ST6GAL1 – Beta-galactoside alpha-2,6-sialyltransferase 1, Gallus gallus

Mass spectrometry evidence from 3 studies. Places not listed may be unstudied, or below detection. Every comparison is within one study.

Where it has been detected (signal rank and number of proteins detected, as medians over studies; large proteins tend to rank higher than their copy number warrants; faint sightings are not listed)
liver: no. 620 of 5300 (1 study)
bursa of Fabricius (Gallus gallus with Reticuloendotheliosis virus): no. 2600 of 5600 (1 study)

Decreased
resilient vs susceptible birds, 48 h after H7N1 HPAIV infection — blood plasma of Ross 308 broiler chickens — quantified only in susceptible 48 h (n=2)